## LINE-1 ORF1p immunoprecipitation from a human rectal adenocarcinoma liver metastasis, compared with a mouse IgG control

LINE-1 retrotransposons encode ORF1p, an RNA-binding protein that packages L1 RNA into ribonucleoprotein particles and is frequently expressed in carcinomas. ORF1p was immunoprecipitated from cryomilled tissue of a rectal adenocarcinoma metastasis in the liver. A mock capture with nonspecific mouse IgG on the same tumor extract serves as the background control.

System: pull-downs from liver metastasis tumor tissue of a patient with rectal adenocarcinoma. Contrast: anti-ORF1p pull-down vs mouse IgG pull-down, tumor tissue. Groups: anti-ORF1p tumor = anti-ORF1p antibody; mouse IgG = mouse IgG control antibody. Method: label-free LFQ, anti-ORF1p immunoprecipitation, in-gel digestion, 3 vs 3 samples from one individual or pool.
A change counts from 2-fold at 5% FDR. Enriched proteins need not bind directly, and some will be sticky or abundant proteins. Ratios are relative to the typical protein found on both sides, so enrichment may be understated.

Of 100 proteins compared, 18 were enriched.

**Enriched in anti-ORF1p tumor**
gene,protein_id,description,factor,replicates_agreeing
L1RE1,Q9UN81,LINE-1 retrotransposable element ORF1 protein,600x,3/3

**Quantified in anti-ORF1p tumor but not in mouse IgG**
gene_or_accession,protein_id,protein,replicates_detected
PABPC4,Q13310,Polyadenylate-binding protein 4,3/3
ORF1P.77,ORF1P.77,,3/3
KIF5B,P33176,Kinesin-1 heavy chain,3/3
ORF1P.45,ORF1P.45,,3/3
PAIP1,Q9H074,Polyadenylate-binding protein-interacting protein 1,3/3
ORF1P.110,ORF1P.110,,3/3
DDX39B,Q13838,Spliceosome RNA helicase DDX39B,3/3
PAWR,Q96IZ0,PRKC apoptosis WT1 regulator protein,3/3
ORF1P.102,ORF1P.102,,3/3
ORF1P.111,ORF1P.111,,3/3
RPL27A,P46776,Large ribosomal subunit protein uL15,3/3
PABPN1/BCL2L2,Q86U42,Polyadenylate-binding protein 2,3/3
ORF1P.55,ORF1P.55,,3/3
ORF1P.98,ORF1P.98,,3/3
ZC3H11A,O75152,Zinc finger CCCH domain-containing protein 11A,3/3
SRSF2,Q01130,Serine/arginine-rich splicing factor 2,3/3
ORF1P.35,ORF1P.35,,3/3

ORF1p is by far the most enriched protein. It is detected both as the reference sequence and as several locus-specific variants. It is accompanied by poly(A)-binding proteins PABPC4 and PABPN1, the PABP-interacting protein PAIP1, the RNA helicase DDX39B and the kinesin heavy chain KIF5B, consistent with an mRNA-like ribonucleoprotein complex. The three replicates in each group are repeat captures from one patient's tumor, not separate individuals.